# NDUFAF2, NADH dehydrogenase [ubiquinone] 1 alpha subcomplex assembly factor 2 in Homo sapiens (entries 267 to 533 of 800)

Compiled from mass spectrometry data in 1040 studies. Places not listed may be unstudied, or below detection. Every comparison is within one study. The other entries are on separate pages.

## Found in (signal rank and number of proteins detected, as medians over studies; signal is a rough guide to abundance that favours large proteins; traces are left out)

  MCF-7 cells — no. 1800 of 5400 (25 studies, middle half 1200 to 2400)
  HEK293A cells — no. 1700 of 4400 (1 study)
  NCI-H23 cells — no. 2000 of 6100 (2 studies, 1800 to 2200)
  RD cells — no. 2200 of 7700 (2 studies, 1300 to 3100)
  HPAC cells — no. 2000 of 6100 (1 study)
  Capan-2 cells — no. 1500 of 3700 (2 studies, 1500 to 1600)
  HGEK-16 gingival keratinocytes (Homo sapiens with Aggregatibacter aphrophilus with Aggregatibacter actinomycetemcomitans) — no. 1500 of 3300 (1 study)
  N/TERT keratinocytes — no. 1700 of 4700 (1 study)
  A549 cells (Homo sapiens with Simian adenovirus Y25 with Severe acute respiratory syndrome coronavirus 2) — no. 2000 of 6400 (1 study)
  stem cell-derived islets — no. 1800 of 4700 (1 study)
  AC16 cells — no. 2100 of 6500 (2 studies, 1400 to 2700)
  hippocampus — no. 1700 of 4200 (3 studies, 1300 to 3400)
  CD34+ hematopoietic stem/progenitor cells — no. 2200 of 7000 (1 study)
  T2 cells — no. 1800 of 4700 (1 study)
  Jurkat cells — no. 2000 of 6200 (15 studies, middle half 1700 to 2200)
  primary hepatocytes — no. 1900 of 5400 (2 studies)
  K029A cells — no. 2100 of 6600 (1 study)
  SKOV3-IP1 cells — no. 2100 of 6300 (1 study)
  astrocytes — no. 1800 of 4800 (2 studies, 1700 to 1900)
  myocardium — no. 2000 of 6000 (1 study)
  LUHMES cells — no. 1800 of 4700 (2 studies, 1300 to 2300)
  tumor pericytes — no. 2000 of 5600 (1 study)
  hCMEC/D3 cells — no. 1900 of 5500 (2 studies, 1700 to 2200)
  HCT116 cells — no. 2000 of 5700 (29 studies, middle half 1700 to 2600)
  valve interstitial cells — no. 2300 of 7600 (1 study)
  SK-N-SH cells (Homo sapiens with Severe acute respiratory syndrome coronavirus 2) — no. 1800 of 4600 (1 study)
  HPDE cells — no. 1300 of 2500 (1 study)
  cerebellar cortex — no. 1000 of 1500 (1 study)
  EOL-1 cells — no. 2000 of 5900 (1 study)
  SaOS-2 cells — no. 1900 of 5400 (2 studies, 970 to 2900)
  cardiac organoids — no. 1900 of 5200 (2 studies, 1300 to 2500)
  IMR-32 cells — no. 1500 of 3200 (1 study)
  ovarian clear cell carcinoma cells — no. 2100 of 6100 (1 study)
  testis — no. 2000 of 5700 (1 study)
  Kasumi-1 cells — no. 1800 of 4500 (3 studies, 1200 to 2200)
  OECM-1 cells — no. 2200 of 6700 (1 study)
  articular chondrocytes — no. 2300 of 7200 (1 study)
  synovial fibroblasts — no. 1700 of 4100 (2 studies, 1200 to 2200)
  T24 cells — no. 2000 of 5700 (3 studies, 1600 to 2700)
  PC-3 cells — no. 2200 of 6900 (7 studies, 900 to 2700)
  bronchial epithelial cells — no. 1800 of 4600 (2 studies, 1600 to 2100)
  T47D cells — no. 1700 of 3800 (7 studies, 1100 to 3300)
  iPSC-derived microglia — no. 2200 of 6700 (2 studies, 2100 to 2300)
  iPSC-derived astrocytes — no. 2200 of 6800 (4 studies, 1800 to 4000)
  temporal cortex — no. 1900 of 4800 (2 studies, 1800 to 1900)
  SET-2 cells — no. 2100 of 5900 (1 study)
  Ishikawa cells — no. 2000 of 5400 (2 studies, 1700 to 2300)
  intestinal organoid monolayers (Homo sapiens with microbial community) — no. 2200 of 6300 (1 study)
  U2OS cells — no. 2200 of 6500 (14 studies, middle half 1700 to 2400)
  BLM cells — no. 2400 of 7700 (1 study)
  HFF-1 cells — no. 2000 of 5400 (3 studies, 1700 to 3100)
  MDA-MB-415 cells — no. 1700 of 4000 (1 study)
  fibroblasts (Homo sapiens with human cytomegalovirus) — no. 2200 of 6600 (1 study)
  IGROV1 cells — no. 2000 of 5200 (1 study)
  cancer-associated fibroblasts — no. 2300 of 6700 (2 studies, 1700 to 2800)
  LPS141 cells — no. 2200 of 6600 (1 study)
  Huh7 xenograft tumor (Homo sapiens with Mus musculus) — no. 1800 of 4400 (1 study)
  cerebellum — no. 1600 of 3300 (2 studies, 1400 to 1800)
  middle temporal gyrus — no. 1600 of 3200 (1 study)
  naive T cells — no. 2000 of 5400 (1 study)
  colon goblet cells — no. 2300 of 6800 (1 study)
  Ewing sarcoma xenograft tumors (Homo sapiens with Mus musculus) — no. 2100 of 5600 (1 study)
  CHME3 cells — no. 1700 of 3800 (1 study)
  C1R cells — no. 1300 of 2200 (1 study)
  OCI-AML5 cells — no. 2200 of 5900 (1 study)
  luminal progenitor cells — no. 2100 of 5800 (1 study)
  head and neck squamous cell carcinoma tumor — no. 2700 of 9200 (1 study)
  HT-29 cells — no. 2400 of 7100 (6 studies, 980 to 4000)
  EGI-1 cells — no. 2100 of 5800 (1 study)
  EBC-1 cells — no. 2000 of 5000 (2 studies, 860 to 3100)
  Merkel cell carcinoma xenograft tumor (Homo sapiens with Mus musculus) — no. 2900 of 11000 (1 study)
  skin organoid epidermis — no. 2400 of 7100 (1 study)
  MCF7 and T47D cells — no. 2400 of 7400 (1 study)
  adrenal gland — no. 2300 of 6300 (3 studies, 2100 to 3500)
  HPAF-II cells — no. 1500 of 2700 (3 studies, 680 to 1600)
  SeAx cells — no. 1700 of 3500 (1 study)
  AGS cells — no. 2100 of 5300 (3 studies, 1800 to 2900)
  UT-7 cells — no. 2200 of 5900 (1 study)
  SH-SY5Y cells — no. 2500 of 7500 (11 studies, middle half 2000 to 2700)
  HGEK-16 gingival keratinocytes — no. 1600 of 3100 (1 study)
  bladder cancer cell lines — no. 2000 of 4900 (1 study)
  pluripotent stem cells — no. 2200 of 5600 (1 study)
  cartilage chondrocytes — no. 1600 of 3100 (1 study)
  Ramos cells — no. 2100 of 5500 (4 studies, 1800 to 2500)
  iPSC-derived neuronal cells — no. 2500 of 7600 (1 study)
  kidney tubulointerstitium — no. 2400 of 6800 (1 study)
  cerebral cortex — no. 2100 of 5500 (5 studies, 560 to 2900)
  HMy2.C1R cells — no. 2500 of 7700 (1 study)
  substantia nigra — no. 2100 of 5000 (2 studies, 1900 to 2200)
  BT40 cells — no. 2000 of 4600 (1 study)
  monocyte-derived macrophages — no. 2200 of 5800 (5 studies, 1400 to 3600)
  H4 neuroglioma cells — no. 1700 of 3500 (1 study)
  KGN cells — no. 1900 of 4200 (2 studies, 1100 to 2800)
  Hs 578T cells — no. 2200 of 5600 (2 studies, 1200 to 3300)
  OVSAHO cells — no. 2100 of 5000 (1 study)
  subcutaneous adipose tissue — no. 2100 of 4800 (2 studies, 1800 to 2300)
  VCaP cells — no. 2400 of 6300 (2 studies, 1800 to 2900)
  SK-BR-3 cells — no. 2200 of 5700 (2 studies, 1400 to 3100)
  breast tumor — no. 2200 of 5700 (2 studies, 1200 to 3200)
  PL45 cells — no. 1500 of 2500 (1 study)
  A549 cells (Homo sapiens with Human adenovirus C serotype 5) — no. 2200 of 5600 (1 study)
  CD4+CCR6+ T cells — no. 2100 of 5000 (1 study)
  H1792 cells — no. 1600 of 2900 (1 study)
  HMEC-1 cells — no. 1700 of 3300 (1 study)
  JJN-3 cells — no. 2700 of 8400 (1 study)
  skin fibroblasts — no. 2000 of 4500 (6 studies, 1400 to 3000)
  HFFF-TERT fibroblasts (Homo sapiens with Human betaherpesvirus 5) — no. 2500 of 7000 (2 studies, 1900 to 3100)
  acute myeloid leukemia cells — no. 2000 of 4300 (1 study)
  frontal lobe — no. 1600 of 3000 (1 study)
  hippocampal graft (Homo sapiens with Mus musculus) — no. 2600 of 7600 (1 study)
  HFFF-TERT fibroblasts — no. 2500 of 6900 (2 studies, 2300 to 2700)
  KBM-7 cells — no. 2600 of 7500 (1 study)
  CFPAC-1 cells — no. 1400 of 2300 (1 study)
  SK-OV-3 cells — no. 1900 of 3900 (5 studies, 340 to 2200)
  HFFF-TERT fibroblasts (Homo sapiens with Vaccinia virus) — no. 2500 of 6900 (2 studies, 2300 to 2800)
  OCI-AML3 cells — no. 2000 of 4300 (3 studies, 1200 to 2800)
  peripheral blood leukocytes — no. 1900 of 4100 (1 study)
  LS1034 cells — no. 2700 of 7900 (1 study)
  monocytes — no. 1900 of 3900 (1 study)
  induced hepatocytes — no. 2300 of 5900 (1 study)
  Hep3B2.1-7 cells — no. 2500 of 6600 (1 study)
  induced neurons — no. 2700 of 7600 (3 studies, 1600 to 3700)
  HFFF2 cells (Homo sapiens with Human betaherpesvirus 5) — no. 2600 of 6800 (1 study)
  NBL-S cells — no. 1900 of 3900 (1 study)
  CD34+ bone marrow cells — no. 2000 of 4100 (1 study)
  iPS cells — no. 1900 of 3800 (4 studies, 1700 to 2400)
  DLD-1 cells — no. 2000 of 4200 (8 studies, middle half 1700 to 2100)
  LX-2 cells — no. 2700 of 7300 (2 studies, 1700 to 3600)
  AML blasts — no. 2400 of 5800 (2 studies, 2300 to 2500)
  coronary artery endothelial cells — no. 2200 of 4800 (2 studies, 1900 to 2400)
  A549-hACE2 cells — no. 2600 of 6700 (1 study)
  MV4-11 cells — no. 2500 of 6300 (6 studies, 1700 to 3200)
  Caco-2 cells — no. 2300 of 5200 (5 studies, 1100 to 3100)
  A549-hACE2 cells (Homo sapiens with Severe acute respiratory syndrome coronavirus 2) — no. 2600 of 6700 (1 study)
  jejunal mucosa — no. 2500 of 6400 (1 study)
  Hs 766T cells — no. 1600 of 2700 (1 study)
  RS4;11 cells — no. 2400 of 5800 (1 study)
  HFFF-TERT fibroblasts (Homo sapiens with human cytomegalovirus) — no. 2700 of 7300 (1 study)
  fibroblasts — no. 2600 of 6800 (5 studies, 1700 to 3600)
  NCI-H929 cells — no. 2900 of 8500 (1 study)
  Expi293F cells — no. 1800 of 3400 (1 study)
  HT-1080 cells — no. 2900 of 8200 (3 studies, 2500 to 4800)
  ARPE-19 cells — no. 2900 of 8300 (1 study)
  451Lu cells — no. 2000 of 4000 (1 study)
  A549 cells (Homo sapiens with Severe acute respiratory syndrome coronavirus 2) — no. 2100 of 4500 (3 studies, 1900 to 2700)
  CD8+ T cells — no. 1700 of 2900 (1 study)
  MOLM-13 cells — no. 2800 of 7600 (2 studies, 2500 to 3000)
  Mast97 cells — no. 3000 of 8700 (1 study)
  iPSC-derived myoblasts — no. 2400 of 5700 (1 study)
  hepatic progenitor cells — no. 1800 of 3400 (1 study)
  NCI-H660 cells — no. 3100 of 9500 (1 study)
  OCI-Ly1 cells — no. 2800 of 7900 (1 study)
  MKL-1 cells (Homo sapiens with Merkel cell polyomavirus) — no. 2000 of 3900 (1 study)
  A1847 cells — no. 2100 of 4400 (1 study)
  OMM2.3 cells — no. 1800 of 3300 (1 study)
  bone marrow mesenchymal stromal cells — no. 2200 of 4800 (2 studies, 2100 to 2400)
  dermal lymphatic endothelial cells — no. 2200 of 4600 (1 study)
  NCI-H1568 cells — no. 2700 of 7200 (1 study)
  glioblastoma cells — no. 1900 of 3600 (5 studies, 1100 to 2100)
  AC16 cells (Homo sapiens with Severe acute respiratory syndrome coronavirus 2) — no. 2100 of 4400 (1 study)
  prostate cancer organoids — no. 2700 of 7100 (1 study)
  ovarian tumor — no. 2800 of 7300 (3 studies, 2500 to 2900)
  MM6 cells — no. 2500 of 5900 (1 study)
  T cells — no. 2100 of 4200 (6 studies, 1200 to 2600)
  trophectoderm stem cells — no. 1800 of 3000 (1 study)
  BT-20 cells — no. 2500 of 6000 (2 studies, 2300 to 2700)
  HCCLM3 cells — no. 2500 of 5800 (1 study)
  pancreatic islets — no. 2200 of 4700 (3 studies, 1900 to 2400)
  hESC-derived organoids — no. 2800 of 7200 (1 study)
  SCC-25 cells — no. 1900 of 3300 (1 study)
  SW1990 cells — no. 2700 of 7000 (1 study)
  NB4 cells — no. 2300 of 4900 (2 studies, 1600 to 3000)
  HCC1937 cells — no. 2100 of 4100 (1 study)
  esophagus — no. 2300 of 4700 (2 studies, 2200 to 2300)
  PEER cells — no. 1900 of 3400 (1 study)
  brain microvascular endothelial cells — no. 2400 of 5100 (4 studies, 2200 to 2600)
  stem cell-derived cerebral organoids — no. 2500 of 5600 (1 study)
  transplanted colon organoids — no. 2700 of 6700 (1 study)
  SD-1 cells — no. 2500 of 5700 (1 study)
  HK-2 cells — no. 2200 of 4600 (2 studies, 1900 to 2600)
  MOLT-4 cells — no. 2500 of 5600 (2 studies, 2300 to 2600)
  AsPC-1 cells — no. 2100 of 4000 (3 studies, 1600 to 2100)
  CD8+ CAR-T cells — no. 2600 of 6400 (1 study)
  bronchial epithelial cells (Homo sapiens with Severe acute respiratory syndrome-related coronavirus) — no. 2400 of 5400 (1 study)
  peripheral blood AML blasts — no. 2500 of 5500 (1 study)
  MDA-MB-468 cells — no. 2500 of 5600 (5 studies, 1500 to 3600)
  OCI cells — no. 1800 of 2900 (1 study)
  THP-1 macrophages (Homo sapiens with Vaccinia virus) — no. 2800 of 7200 (1 study)
  urothelial cells — no. 2900 of 7500 (1 study)
  urothelial cells (Homo sapiens with BK polyomavirus) — no. 2900 of 7500 (1 study)
  A549-ACE2 cells — no. 2500 of 5700 (3 studies, 1900 to 2900)
  kidney cortex — no. 2300 of 4600 (2 studies, 1700 to 2900)
  MD55A3 cells — no. 2900 of 7700 (1 study)
  MAST109 cells — no. 3100 of 8700 (1 study)
  NIH:OVCAR-3 cells — no. 2400 of 4900 (1 study)
  lung tumor — no. 2700 of 6600 (3 studies, 2300 to 3100)
  colorectal adenoma — no. 2400 of 5200 (2 studies, 2000 to 2800)
  hepatic stellate cells — no. 2700 of 6400 (1 study)
  BxPC-3 cells — no. 1600 of 2400 (1 study)
  2-cell embryo — no. 2600 of 6100 (1 study)
  podocytes — no. 1800 of 2900 (1 study)
  A549-ACE2 cells (Homo sapiens with Severe acute respiratory syndrome coronavirus 2) — no. 2600 of 5700 (3 studies, 1900 to 2800)
  HEK293T cells (Homo sapiens with Severe acute respiratory syndrome coronavirus 2) — no. 2500 of 5200 (1 study)
  Mono-Mac-6 cells — no. 2600 of 6000 (1 study)
  H226 cells — no. 1900 of 3100 (1 study)
  A549-ACE2 cells (Homo sapiens with Severe acute respiratory syndrome-related coronavirus) — no. 2600 of 5700 (1 study)
  cytotrophoblast progenitor cells — no. 1900 of 2900 (1 study)
  1BR3-hTERT cells — no. 3000 of 7400 (1 study)
  brain organoids (Homo sapiens with Oropouche virus) — no. 2500 of 5200 (1 study)
  dermal microvascular endothelial cells — no. 2800 of 6700 (2 studies, 2700 to 2900)
  H1944 cells — no. 1800 of 2700 (1 study)
  colon — no. 2300 of 4600 (4 studies, 1500 to 2500)
  liver — no. 2400 of 5000 (12 studies, middle half 1900 to 3100)
  RCC4 cells — no. 2800 of 6300 (1 study)
  PL-21 cells — no. 2600 of 5700 (1 study)
  MRC-5 cells (Homo sapiens with Simian adenovirus Y25 with Severe acute respiratory syndrome coronavirus 2) — no. 2700 of 5900 (1 study)
  iPSC-derived astrocytes (Homo sapiens with JC polyomavirus) — no. 3000 of 7600 (1 study)
  liver sinusoidal endothelial cells — no. 2900 of 6800 (1 study)
  BT-474 cells — no. 3100 of 7700 (2 studies, 2300 to 3800)
  HEL cells — no. 2600 of 5500 (1 study)
  TT cells — no. 3200 of 8100 (1 study)
  THP-1 cells — no. 2700 of 6100 (10 studies, middle half 2500 to 3400)
  kidney — no. 2200 of 3800 (4 studies, 720 to 2400)
  kidney organoids — no. 2200 of 3800 (2 studies, 1900 to 2500)
  synovial membrane — no. 3000 of 7000 (1 study)
  CCRF-CEM cells — no. 2200 of 3600 (1 study)
  THP-1 cells (Homo sapiens with Semliki Forest virus) — no. 2500 of 4900 (1 study)
  bronchial epithelial cells (Homo sapiens with Severe acute respiratory syndrome coronavirus 2) — no. 2600 of 5400 (1 study)
  ABC-1 cells — no. 2100 of 3300 (1 study)
  dorsolateral prefrontal cortex — no. 1900 of 2800 (1 study)
  pleura — no. 2700 of 5500 (1 study)
  exocrine pancreas — no. 2800 of 5800 (2 studies, 2700 to 2800)
  ML-2 cells — no. 2800 of 5800 (1 study)
  myotubes — no. 2200 of 3700 (2 studies, 1400 to 3000)
  ERα-CALUX cells — no. 2500 of 4700 (1 study)
  muscle-tendon tissue — no. 2000 of 3000 (1 study)
  Tig120 fibroblasts — no. 2100 of 3500 (1 study)
  adipose-derived stem cells — no. 2000 of 3100 (1 study)
  peripheral blood mononuclear cells — no. 2800 of 5900 (3 studies, 2600 to 3500)
  A549 cells (Homo sapiens with Influenza B virus) — no. 2700 of 5300 (1 study)
  temporal lobe — no. 2300 of 3800 (1 study)
  MRC-5 cells — no. 2800 of 5900 (1 study)
  D283 Med cells — no. 3600 of 9600 (1 study)
  tumor — no. 2900 of 6200 (1 study)
  thoracic aorta — no. 3000 of 6800 (1 study)
  HSC-6 cells — no. 2100 of 3200 (1 study)
  brown adipocytes — no. 2000 of 3100 (1 study)
  pancreatic tumor — no. 3400 of 8200 (2 studies, 2900 to 3800)
  colon mucosa — no. 2500 of 4600 (2 studies, 2400 to 2600)
  HaCaT cells — no. 3200 of 7500 (4 studies, 2100 to 4100)
  cervical squamous cell carcinoma cells — no. 3000 of 6300 (1 study)
  H9 embryonic stem cells — no. 2500 of 4600 (1 study)
  peripheral blood leukemia cells — no. 2800 of 5600 (3 studies, 2300 to 3000)
  PeTa cells — no. 2300 of 3700 (1 study)
  143B cells — no. 2600 of 4500 (1 study)
  trophectoderm-like cells — no. 3500 of 8600 (1 study)
  rectal cancer — no. 2400 of 4000 (1 study)
  NT2-D1 cells — no. 2700 of 4800 (1 study)
  germinal vesicle oocytes — no. 3000 of 6000 (1 study)
  SK-N-SH cells — no. 2200 of 3300 (1 study)
  CaOV3 cells — no. 2700 of 5000 (1 study)
  SK-N-SH cells (Homo sapiens with West Nile virus) — no. 2200 of 3200 (1 study)
  IMR-90 cells — no. 3300 of 7500 (1 study)
  LM3 cells — no. 2800 of 5300 (1 study)
  1321N1 cells — no. 4000 of 11000 (1 study)
  cardiac fibroblasts — no. 2400 of 3900 (1 study)
  SK-N-SH cells (Homo sapiens with Japanese encephalitis virus) — no. 2200 of 3200 (1 study)